RAP1GAP2 (Rap1 GTPase-activating protein 2), Homo sapiens

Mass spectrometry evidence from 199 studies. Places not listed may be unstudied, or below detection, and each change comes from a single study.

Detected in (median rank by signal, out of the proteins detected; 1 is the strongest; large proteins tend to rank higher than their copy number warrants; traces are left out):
intermediate monocytes [#360 of 4100 (1 study)]
NIH:OVCAR-3 cells [#600 of 4900 (1 study)]
platelets [#480 of 3100 (7 studies, 370 to 940)]
ES-2 cells [#670 of 4800 (1 study)]
blood platelets [#560 of 2600 (4 studies, 460 to 710)]
pancreatic neuroendocrine neoplasm [#1100 of 7000 (1 study)]
premotor cortex [#930 of 3700 (1 study)]
IGROV1 cells [#1100 of 5200 (1 study)]
peripheral blood mononuclear cells [#1400 of 6300 (3 studies, 1400 to 1800)]
NCI-H292 cells [#1300 of 6000 (1 study)]
white matter [#1600 of 6900 (1 study)]
prefrontal cortex [#1800 of 8500 (1 study)]
dorsolateral prefrontal cortex [#1100 of 2800 (1 study)]
hippocampal graft (Homo sapiens with Mus musculus) [#1800 of 7600 (1 study)]
CaOV3 cells [#1600 of 5000 (1 study)]
iPSC-derived cortical neurons [#1500 of 4600 (1 study)]
temporal cortex [#1500 of 4800 (2 studies, 1200 to 1900)]
perirhinal cortex [#1500 of 4900 (1 study)]
entorhinal cortex [#1500 of 4800 (1 study)]
thrombus [#830 of 1200 (1 study)]
cerebral cortex [#1800 of 5500 (5 studies, 1100 to 1800)]
LN-229 cells [#1300 of 2900 (1 study)]
cortical organoids [#1900 of 6100 (1 study)]
dentate gyrus [#1800 of 4900 (1 study)]
CA1 region of hippocampus [#1900 of 5300 (1 study)]
ChiPS4 cells [#1600 of 3900 (1 study)]
hippocampus [#1700 of 4200 (3 studies, 1600 to 1800)]
pancreatic islets [#1900 of 5200 (2 studies, 1800 to 2000)]
blood neutrophils [#1700 of 4000 (5 studies, 1300 to 2000)]
A2780 cells [#1900 of 4900 (1 study)]
blood [#1600 of 3400 (1 study)]
stem cell-derived islets [#2000 of 4700 (1 study)]
CD4+CCR6+ T cells [#2000 of 5000 (1 study)]
middle temporal gyrus [#1600 of 3200 (1 study)]
T-ALL cells [#2500 of 7500 (1 study)]
Jurkat cells [#2500 of 7000 (8 studies, middle half 2400 to 4200)]
cerebellum [#1800 of 3700 (5 studies, 1300 to 2500)]
low-density neutrophils [#1700 of 3100 (1 study)]
motor cortex [#1700 of 3000 (1 study)]
neutrophils [#1700 of 3100 (4 studies, 1500 to 2100)]
pancreatic β-like cell spheroids [#1500 of 2400 (1 study)]
sensorimotor cortex [#1800 of 3200 (1 study)]
pancreas [#2400 of 5500 (2 studies, 1800 to 2900)]
medulloblastoma tumor [#3000 of 8300 (1 study)]
kidney [#2700 of 6400 (1 study)]
olfactory bulb [#1800 of 3000 (2 studies, 1500 to 2200)]
brainstem [#2100 of 4000 (1 study)]
iPSC-derived midbrain dopaminergic neurons [#2800 of 6800 (2 studies, 1200 to 4400)]
KBM-7 cells [#2900 of 7500 (1 study)]
monocytes [#2000 of 3400 (1 study)]
PSN1 cells [#3300 of 8900 (1 study)]
U2OS cells [#3200 of 8100 (4 studies, 2100 to 5500)]
temporal lobe [#2300 of 3800 (1 study)]
trophectoderm-like cells [#3400 of 8600 (1 study)]
medulloblastoma [#3200 of 7700 (2 studies, 2900 to 3600)]
brain [#2500 of 4500 (2 studies, 2000 to 3000)]
occipital artery [#2400 of 4200 (1 study)]
colon [#2600 of 4800 (1 study)]
NCI-H660 cells [#3700 of 9500 (1 study)]
U937 cells [#3200 of 6800 (2 studies, 3100 to 3200)]
frontal cortex [#2400 of 3900 (4 studies, 1100 to 2800)]
AML blasts [#3000 of 5800 (2 studies, 2700 to 3200)]
PC-3 cells [#3600 of 8300 (2 studies, 1700 to 5600)]
colorectal tumor [#4000 of 10000 (1 study)]
SET-2 cells [#3200 of 5900 (1 study)]
esophagus [#3200 of 6000 (1 study)]
TEX cells [#3400 of 6800 (1 study)]
iPSC-derived microglia [#3400 of 6700 (2 studies, 2600 to 4200)]
occipital cortex [#2600 of 3800 (1 study)]
memory T cells [#3100 of 5500 (1 study)]
cerebral organoids [#3500 of 6800 (2 studies, 3200 to 3800)]
T cells [#2700 of 4200 (2 studies, 2000 to 3500)]
leukemic stem/progenitor cells [#3800 of 7800 (1 study)]
SK-N-BE(2) cells [#3800 of 7600 (1 study)]
articular chondrocytes [#3700 of 7200 (1 study)]
Huh7 cells [#4000 of 8600 (2 studies, 2700 to 5300)]
SH-SY5Y cells [#4000 of 8100 (8 studies, middle half 3500 to 4900)]
iPSC-derived dopaminergic neurons [#4100 of 8800 (1 study)]
CD34+ hematopoietic stem/progenitor cells [#3700 of 7000 (1 study)]
mobilized peripheral blood CD34+ cells [#4100 of 8300 (1 study)]
SEM cells [#4100 of 8100 (1 study)]
induced neurons [#4000 of 7600 (3 studies, 3900 to 4400)]
Merkel cell carcinoma xenograft tumor (Homo sapiens with Mus musculus) [#4800 of 11000 (1 study)]
peripheral blood leukemia cells [#3600 of 5800 (1 study)]
myocardium [#3700 of 6000 (1 study)]
iPSC-derived neurons [#4000 of 6900 (3 studies, 2400 to 4500)]
luminal progenitor cells [#3700 of 5800 (1 study)]
urothelial cells [#4200 of 7500 (1 study)]
pancreatic tumor [#4400 of 8200 (2 studies)]
bone marrow plasma cells [#3700 of 5900 (1 study)]
U1 cells (Homo sapiens with Human immunodeficiency virus 1) [#3900 of 6400 (1 study)]
urothelial cells (Homo sapiens with BK polyomavirus) [#4200 of 7500 (1 study)]
TT cells [#4400 of 8100 (1 study)]
renal proximal tubular epithelial cells (Homo sapiens with BK polyomavirus) [#4300 of 7500 (1 study)]
renal proximal tubular epithelial cells [#4300 of 7500 (1 study)]
NCI-H2030 cells [#3900 of 6200 (1 study)]
AsPC-1 cells [#4100 of 6700 (1 study)]
heart left ventricle [#4100 of 6800 (2 studies, 3800 to 4500)]
BLM cells [#4400 of 7700 (1 study)]
Caco-2 cells [#3900 of 6000 (2 studies, 3300 to 4500)]
KCNR cells [#4700 of 8700 (1 study)]
UT-7 cells [#3900 of 5900 (1 study)]
iPSC-derived macrophages [#5000 of 9100 (1 study)]
1321N1 cells [#5500 of 11000 (1 study)]
exocrine pancreas [#4300 of 6700 (1 study)]
Ramos cells [#4400 of 6800 (1 study)]
HCT116 cells [#5200 of 9700 (2 studies, 4700 to 5800)]
embryoid bodies [#4500 of 7200 (1 study)]
HEK293 Flp-In cells [#4900 of 8400 (1 study)]
induced pluripotent stem cells [#4800 of 7800 (5 studies, 1700 to 5500)]
COR-L24 cells [#5000 of 8500 (1 study)]
THP-1 macrophages [#4600 of 7100 (1 study)]
foreskin fibroblasts [#5200 of 8800 (1 study)]
THP-1 macrophages (Homo sapiens with Vaccinia virus) [#4800 of 7200 (1 study)]
BE(2)-C cells [#4800 of 7400 (1 study)]
LS180 cells [#6000 of 11000 (1 study)]
colon organoids [#5000 of 7400 (1 study)]
NB1 cells [#5300 of 8300 (2 studies, 4600 to 6100)]
MV4-11 cells [#5000 of 7400 (3 studies, 4700 to 6000)]
NCI-H1568 cells [#5000 of 7200 (1 study)]
LM2 cells [#5000 of 7100 (1 study)]
NCI-H1975 cells [#5400 of 7900 (1 study)]
LPS141 cells [#5500 of 8200 (1 study)]
MAST109 cells [#5700 of 8700 (1 study)]
NALM-6 cells [#5500 of 8100 (1 study)]
MM.1S cells [#5600 of 8300 (1 study)]
LNCaP cells [#6000 of 8800 (1 study)]
embryonic stem cells [#6200 of 9000 (3 studies, 4000 to 6200)]
HT-29 cells [#6300 of 9400 (2 studies, 6000 to 6600)]
iPSC-derived cardiomyocytes [#7200 of 11000 (1 study)]
MDA-MB-468 cells [#7500 of 11000 (1 study)]

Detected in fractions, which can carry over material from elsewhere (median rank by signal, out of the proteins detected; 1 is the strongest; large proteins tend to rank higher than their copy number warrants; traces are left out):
KE-37 cells, centrosomes [#450 of 3000 (1 study)]
cerebral cortex, synaptoneurosomes [#1200 of 5400 (1 study)]
angular gyrus, Sarkosyl-soluble fraction [#1200 of 4000 (1 study)]
angular gyrus, sarkosyl-insoluble fraction [#2100 of 7500 (1 study)]

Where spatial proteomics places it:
cytosol [U2OS cells]

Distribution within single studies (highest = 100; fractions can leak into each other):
HCC1954 cells 100, HCC1937 cells 70, BT-549 cells 63, SK-BR-3 cells 57, down to HCC1187 cells 29
CAL-51 cells 100, BT-20 cells 97, HCC1419 cells 59, SUM149PT cells 58, down to T47D cells 24
SUM185PE cells 100, HCC2157 cells 54, HCC1937 cells 44, HCC1599 cells 39, down to MDA-MB-231 cells 33
induced pluripotent stem cells 100, embryoid bodies 23, foreskin fibroblasts 7
COG-LL-394h cells 100, MOLT-13 cells 54, CCRF-CEM cells 49, SUP-B15 cells 47, down to COG-LL-356h cells 8
NCI-H2030 cells 100, BLM cells 41, LPS141 cells 25, NCI-H1975 cells 24, down to SK-MEL-147 cells 4

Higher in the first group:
SARS-CoV-2 infection (24 h) vs mock — human Calu-3 cells — 1.4× (n=3)
cortical organoids (IDMA medium) vs undifferentiated iPSCs — 10-week cortical organoids differentiated from human induced pluripotent stem cells vs human induced pluripotent stem cells (UCLiOO017-A-1 line) — 3.1× (n=3)
cortical organoids (BrainPhys medium) vs undifferentiated iPSCs — 10-week cortical organoids differentiated from human induced pluripotent stem cells vs human induced pluripotent stem cells (UCLiOO017-A-1 line) — 3.5× (n=3)
Barrett's esophagus vs normal esophagus — esophageal biopsies from humans — 2× (n=5)
NCGC-6782 (1 µM, 24 h) vs DMSO — human HT-1080 cells — 6.5× (n=4)
DMAG-17 (3 days) vs untreated — proliferative early-passage human IMR90 lung fibroblasts — 1.8× (n=3)
Ngn2-induced neurons (18 days) vs hiPSCs — human hiPSC-derived Ngn2-induced neurons vs human hiPSCs — 2.4× (n=2)
day 15 vs day 9 of differentiation — human iPSC-derived NGN2-induced glial-free excitatory neurons (igNeurons) differentiated from iPSCs — 1.6× (n=3)
day 40 neurons vs undifferentiated iPSCs — human iPSC-derived NGN2-induced glial-free excitatory neurons (igNeurons) differentiated from iPSCs — 2.9× (n=3)
day 7 of neuronal induction vs undifferentiated iPSCs — human iPSC-derived cells carrying doxycycline-inducible NGN2, cultured feeder-free — 1.6× (n=3)
iPSC 201B7 vs parental dermal fibroblasts — human induced pluripotent stem cells 201B7 vs human dermal fibroblasts HDF1388 in culture — quantified only in iPSC (n=3)
day 14 of neuronal differentiation vs undifferentiated iPSCs — human KOLF2.1J iPSCs differentiated into neurons in culture — 1.8× (n=5)
day 21 of neuronal differentiation vs undifferentiated iPSCs — human KOLF2.1J iPSCs differentiated into neurons in culture — 2.4× (n=5)
day 28 of neuronal differentiation vs undifferentiated iPSCs — human KOLF2.1J iPSCs differentiated into neurons in culture — 2.3× (n=5)
HOTAIRM1 shRNA knockdown vs non-target shRNA — human LN-229 glioblastoma cells stably expressing shRNA — 1.6× (n=4)
day 15 of differentiation vs day 0, wild type — human LUHMES cells differentiated towards neurons in culture — quantified only in WT day 15 (n=3)
large cell neuroendocrine carcinoma vs adenocarcinoma — early-stage non-small cell lung cancer tumours — 1.6× (n=10)
TGF-β1 vs untreated — human LX-2 hepatic stellate cell line lysates — 1.6× (n=6)
DOT1L inhibitor vs DMSO — human OCI-Ly8 diffuse large B cell lymphoma cells — 1.6× (n=4)
PC3 prostate cancer cells vs benign RWPE-1 cells, both in MEM — human PC3 prostate cancer cells vs human RWPE-1 benign prostate epithelial cells — quantified only in PC3 (n=3)
retinoic acid (7 days) vs vehicle — human SH-SY5Y neuroblastoma cells — quantified only in RA 7 d (n=3)
retinoic acid in 10% FBS for 6 days vs undifferentiated — human SH-SY5Y neuroblastoma cells — 1.6× (n=3)
retinoic acid then retinoic acid plus TPA in 10% FBS for 6 days vs undifferentiated — human SH-SY5Y neuroblastoma cells — 2.2× (n=3)
DYRK1A inhibitor SM13797 (24 h) vs DMSO — human THP-1 cells — 1.7× (n=3)
temozolomide for 6 days vs untreated — human U251 glioblastoma cells under continuous temozolomide treatment — 1.8× (n=5)

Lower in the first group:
nsp15 H235A EndoU mutant vs wild-type SARS-CoV-2 (72 h) — human stem cell-derived lung alveolar type II epithelial cells — 1.6× (n=3)
EBV infection (2 days) vs uninfected — primary B cells isolated from human peripheral blood and cultured — 2.4× (n=3)
EBV infection (4 days) vs uninfected — primary B cells isolated from human peripheral blood and cultured — 2.3× (n=3)
EBV infection (7 days) vs uninfected — primary B cells isolated from human peripheral blood and cultured — 2.1× (n=3)
EBV infection (28 days) vs uninfected — primary B cells isolated from human peripheral blood and cultured — 2.3× (n=3)
ML-792 (SUMOi) vs DMSO, 24 h after induction — chromatin fraction of human BLaER1 cells — 2.3× (n=3)
activated platelet-rich plasma vs platelet-poor plasma — blood plasma fractions of elderly patients after depletion of abundant proteins — 3.5× (n=32)
c9+FTLD-TDP vs healthy control — brain tissue from human donors — 2.3× (n=10)
colorectal cancer tumor vs adjacent normal tissue — colon tissue from colorectal cancer patients — 1.6× (n=45)
FBL knockdown vs scrambled control, 96 h — cultured human cells — 1.4× (n=3)
embryoid bodies vs iPSCs — embryoid bodies differentiated from human hi12 iPSCs vs human hi12 induced pluripotent stem cells — 4.2× (n=3)
embryoid body differentiation vs undifferentiated stem cells — embryoid bodies differentiated from human H9 embryonic stem cells vs human H9 embryonic stem cells — 1.4× (n=3)
embryoid body differentiation vs undifferentiated stem cells — embryoid bodies differentiated from human HS980 embryonic stem cells vs human HS980 embryonic stem cells — 1.5× (n=3)
cerebral amyloid angiopathy vs non-demented controls (Braak 0-3) — frontal cortex tissue homogenates from human donors — 1.6× (n=5)
10 µM DUBTAC A1 (48 h) vs DMSO — human Huh7 cells — 1.7× (n=3)
day 1 vs day 0 of neuronal differentiation — H9 human embryonic stem cells differentiating into induced neurons by NGN2 induction — 1.9× (n=2)
day 2 vs day 0 of neuronal differentiation — H9 human embryonic stem cells differentiating into induced neurons by NGN2 induction — 2× (n=2)
day 4 vs day 0 of neuronal differentiation — H9 human embryonic stem cells differentiating into induced neurons by NGN2 induction — 4.1× (n=2)
day 6 vs day 0 of neuronal differentiation — H9 human embryonic stem cells differentiating into induced neurons by NGN2 induction — 4.4× (n=2); this study has 3 more such comparisons
iPSC-derived endothelial cells (day 21) vs undifferentiated iPSCs — human iPSC-derived endothelial cells vs human induced pluripotent stem cells — quantified only in iPSC (n=3)
day 3 of neuronal differentiation vs undifferentiated iPSCs — human KOLF2.1J iPSCs differentiated into neurons in culture — 2.1× (n=5)
day 7 of differentiation vs day 0 iPSCs — human Ff-I01 iPSCs differentiated into hepatocyte-like cells in 2D culture — 2.1× (n=3)
day 9 of differentiation vs day 0 iPSCs — human Ff-I01 iPSCs differentiated into hepatocyte-like cells in 2D culture — 2× (n=3)
day 11 of differentiation vs day 0 iPSCs — human Ff-I01 iPSCs differentiated into hepatocyte-like cells in 2D culture — 1.9× (n=3)
day 13 of differentiation vs day 0 iPSCs — human Ff-I01 iPSCs differentiated into hepatocyte-like cells in 2D culture — 1.7× (n=3); this study has 2 more such comparisons
activation for 18 h vs unstimulated — human Jurkat T cells — 1.7× (n=3)
co-culture with neural progenitor cells vs spheroids alone — human MCF-7 breast cancer cells FACS-sorted from 3D spheroids — 1.6× (n=4)
RMC-7977 (24 h) vs DMSO — human PANC-1 pancreatic cancer cells — 1.9× (n=3)
RMC-7977 (168 h) vs DMSO — human PANC-1 pancreatic cancer cells — 3.5× (n=3)
differentiated vs undifferentiated, wild type — human SH-SY5Y neuroblastoma cells — 3.3× (n=3)
FT671 vs DMSO, undifferentiated — human SH-SY5Y neuroblastoma cells — 1.5× (n=3)
differentiation for 10 days vs undifferentiated, wild type — human SH-SY5Y neuroblastoma cells — 2.1× (n=3)
2% DMSO vs N2B27 medium without DMSO — human naive pluripotent stem cells differentiated in 2D culture toward trophectoderm — 2.1×

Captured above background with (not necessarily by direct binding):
APEX2-ULK1 vs APEX2 alone, both with non-targeting siRNA — APEX2 proximity-labelling streptavidin pull-downs from human HEK293 Flp-In T-REx cells — 3.4× (n=3)
MFN2 pull-down vs IgG control pull-down, in wild-type cells — anti-MFN2 immunoprecipitations from human MShef11 embryonic stem cells vs anti-IgG control immunoprecipitations from human MShef11 embryonic stem cells — quantified only in WT MFN2 IP (n=3)
APEX2-ULK1 wild type vs APEX2 alone, both tethered to mitochondria — APEX2 proximity-labelling streptavidin pull-downs from human U2OS Flp-In T-REx cells expressing mitochondria-anchored FRB-FIS1 — 3.3× (n=3)

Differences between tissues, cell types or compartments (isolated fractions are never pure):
isolated cerebral vessels vs bulk cortical tissue — cortical brain tissue of healthy adult humans — 11× lower (n=4)
fibroblasts vs iPSCs — Homo sapiens — 13× lower (n=3)
foreskin fibroblasts vs HS980 embryonic stem cells — Homo sapiens — 1.5× lower (n=3)
HLE cells vs PH5CH hepatocytes — Homo sapiens — quantified only in PH5CH (n=3)
islets vs exocrine tissue, non-pregnant — Homo sapiens — 3× higher (n=6)

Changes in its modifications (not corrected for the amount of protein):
S45 phosphorylation (Q684P5): 10% serum (10 min) vs untreated — human DLD-1 cells — 2.2× higher (n=4)
S45 phosphorylation (Q684P5): 4 days vs 0 min of differentiation — human pluripotent stem cells differentiating into cerebral organoids — 1.5× lower (n=4)
S505 phosphorylation (Q684P5): CRP-XL (10 µg/ml, 5 min) vs resting — washed blood platelets from healthy adult volunteers — 1.7× lower (n=5)
S507 phosphorylation (Q684P5): 30 min anti-IgM stimulation vs unstimulated, both with DMSO solvent — human BL-2 Burkitt lymphoma cells — 1.4× higher (n=2)
S507 phosphorylation (Q684P5): CRP-XL (10 µg/ml, 5 min) vs resting — washed blood platelets from healthy adult volunteers — 1.7× lower (n=5)
S544 phosphorylation (Q684P5): 30 min anti-IgM stimulation vs unstimulated, both with DMSO solvent — human BL-2 Burkitt lymphoma cells — 1.4× higher (n=2)
S544 phosphorylation (Q684P5): SCF (8 min) vs untreated — human skin-derived mast cells cultured from skin — 5× higher (n=3)
S544 phosphorylation (Q684P5): SCF (30 min) vs untreated — human skin-derived mast cells cultured from skin — 9.8× higher (n=3)
S544 phosphorylation (Q684P5): SCF (8 min) vs untreated — human skin-derived mast cells cultured from foreskin tissue — 5× higher (n=3)
S544 phosphorylation (Q684P5): SCF (30 min) vs untreated — human skin-derived mast cells cultured from foreskin tissue — 9.8× higher (n=3)
S544 phosphorylation (Q684P5): 8 days vs 0 min of differentiation — human pluripotent stem cells differentiating into cerebral organoids — 2.1× lower (n=4)
S558 phosphorylation (Q684P5): Prostetin (250 nM, 1 h) vs DMSO, both stimulated with bFGF — human D425 medulloblastoma cells — 1.3× lower (n=3)
S558 phosphorylation (Q684P5): brigatinib (2.5 µM, 24 h) vs untreated — human OVCAR-8 ovarian cancer cells — 1.5× higher (n=3)
S558 phosphorylation (Q684P5): 1 day vs 0 min of differentiation — human pluripotent stem cells differentiating into cerebral organoids — 1.5× lower (n=4)
S558 phosphorylation (Q684P5): 4 days vs 0 min of differentiation — human pluripotent stem cells differentiating into cerebral organoids — 2.8× lower (n=4)
S558 phosphorylation (Q684P5): 8 days vs 0 min of differentiation — human pluripotent stem cells differentiating into cerebral organoids — 2× lower (n=4)
S56 phosphorylation (Q684P5): CRP-XL (10 µg/ml, 5 min) vs resting — washed blood platelets from healthy adult volunteers — 1.4× lower (n=5)
S564 phosphorylation (Q684P5): 30 min anti-IgM stimulation vs unstimulated, both with DMSO solvent — human BL-2 Burkitt lymphoma cells — 1.6× higher (n=2)
S574 phosphorylation (Q684P5): SCF (30 min) vs untreated — human skin-derived mast cells cultured from skin — quantified only in SCF 30 min (n=3)
S574 phosphorylation (Q684P5): SCF (30 min) vs untreated — human skin-derived mast cells cultured from foreskin tissue — quantified only in SCF 30 min (n=3)
S600 phosphorylation (Q684P5): SCF (30 min) vs untreated — human skin-derived mast cells cultured from skin — 2.7× lower (n=3)
S600 phosphorylation (Q684P5): SCF (30 min) vs untreated — human skin-derived mast cells cultured from foreskin tissue — 2.7× lower (n=3)
S609 phosphorylation (Q684P5): 10% serum (10 min) vs untreated — human DLD-1 cells — 3.4× lower (n=4)
S609 phosphorylation (Q684P5): cisplatin for 24 h vs untreated, V5 control cells — human OVCAR5 ovarian cancer cells — 2.5× higher (n=4)
S613 phosphorylation (Q684P5): activation for 6 h vs unstimulated — human Jurkat T cells — 4.1× lower (n=3)
S613 phosphorylation (Q684P5): activation for 18 h vs unstimulated — human Jurkat T cells — 4.7× lower (n=3)
S613 phosphorylation (Q684P5): cisplatin for 24 h vs untreated, V5 control cells — human OVCAR5 ovarian cancer cells — 2.9× higher (n=4)
S613 phosphorylation (Q684P5): cisplatin for 24 h vs untreated, V5-CT45 cells — human OVCAR5 ovarian cancer cells — 2.7× higher (n=4)
S613 phosphorylation (Q684P5): SCF (8 min) vs untreated — human skin-derived mast cells cultured from skin — 1.8× higher (n=3)
S613 phosphorylation (Q684P5): SCF (8 min) vs untreated — human skin-derived mast cells cultured from foreskin tissue — 1.8× higher (n=3)
S7 phosphorylation (Q684P5): CRP-XL (10 µg/ml, 5 min) vs resting — washed blood platelets from healthy adult volunteers — 1.3× lower (n=5)
S9 phosphorylation (Q684P5): prostaglandin E2 vs untreated — human primary CD8+ T cells — 3.4× lower (n=5)
S9 phosphorylation (Q684P5): activation for 6 h vs unstimulated — human Jurkat T cells — 1.6× lower (n=3)
S9 phosphorylation (Q684P5): SCF (8 min) vs untreated — human skin-derived mast cells cultured from skin — 2.2× higher (n=3)
S9 phosphorylation (Q684P5): SCF (30 min) vs untreated — human skin-derived mast cells cultured from skin — 2.1× higher (n=3)
S9 phosphorylation (Q684P5): SCF (8 min) vs untreated — human skin-derived mast cells cultured from foreskin tissue — 2.2× higher (n=3)
S9 phosphorylation (Q684P5): SCF (30 min) vs untreated — human skin-derived mast cells cultured from foreskin tissue — 2.1× higher (n=3)
T49 phosphorylation (Q684P5): SCF (8 min) vs untreated — human skin-derived mast cells cultured from skin — quantified only in SCF 8 min (n=3)
T49 phosphorylation (Q684P5): SCF (8 min) vs untreated — human skin-derived mast cells cultured from foreskin tissue — quantified only in SCF 8 min (n=3)
T593 phosphorylation (Q684P5): SCF (8 min) vs untreated — human skin-derived mast cells cultured from skin — 12× higher (n=3)
T593 phosphorylation (Q684P5): SCF (30 min) vs untreated — human skin-derived mast cells cultured from skin — 6.9× higher (n=3)
T593 phosphorylation (Q684P5): SCF (8 min) vs untreated — human skin-derived mast cells cultured from foreskin tissue — 12× higher (n=3)
T593 phosphorylation (Q684P5): SCF (30 min) vs untreated — human skin-derived mast cells cultured from foreskin tissue — 6.9× higher (n=3)